== MO25 (MOuse embryo scaffolding Protein) homolog (mop-25.1), Caenorhabditis elegans [Q21643] ==

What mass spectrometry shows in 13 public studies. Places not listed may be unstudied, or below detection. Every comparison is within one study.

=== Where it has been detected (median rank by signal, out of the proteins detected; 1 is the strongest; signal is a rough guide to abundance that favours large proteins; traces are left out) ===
* whole body; no. 1400 of 5100 (3 studies, 840 to 3100)
* whole organism; no. 1500 of 3800 (3 studies, 1400 to 2300)
* young adult; no. 2100 of 5200 (2 studies, 1500 to 2700)
* dauer larva; no. 1700 of 3100 (1 study)
* whole animal; no. 2400 of 5000 (3 studies, 2200 to 2400)
* larva; no. 2300 of 3300 (1 study)

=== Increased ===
* added Sip1 vs no added chaperone, in insoluble fraction of lysate from non-synchronized hsp-17 deletion Caenorhabditis elegans heated at 37 °C: 15× (n=4)

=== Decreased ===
* added Sip1 vs no added chaperone, in soluble fraction of lysate from non-synchronized hsp-17 deletion Caenorhabditis elegans heated at 37 °C: 1.5× (n=4)
* day 5 vs day 1 of adulthood, wild type, in whole adult C. elegans worms: 4.1× (n=4)
* day 15 vs day 1 of adulthood, wild type, in whole adult C. elegans worms: 2.1× (n=4)

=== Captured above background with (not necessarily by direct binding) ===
* Sip1 pull-down vs pre-immune serum control, at 20 °C, in antiserum co-immunoprecipitations from lysate of mixed-stage Caenorhabditis elegans worms: 3.6× (n=3)
* Hsp16.2 pull-down vs pre-immune serum control, at 20 °C, in antiserum co-immunoprecipitations from lysate of mixed-stage Caenorhabditis elegans worms: 4.1× (n=3)